**P4HB Protein disulfide-isomerase in Chlorocebus sabaeus**

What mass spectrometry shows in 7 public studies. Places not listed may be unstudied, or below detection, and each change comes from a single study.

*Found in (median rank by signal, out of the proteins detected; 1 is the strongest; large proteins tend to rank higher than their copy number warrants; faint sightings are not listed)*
- Vero E6 cells (Chlorocebus sabaeus with Severe acute respiratory syndrome coronavirus 2)	no. 31 of 2900 (6 studies, 24 to 100)
- Vero E6 cells	no. 82 of 5100 (2 studies, 68 to 97)
- COS-7 cells	no. 120 of 7900 (1 study)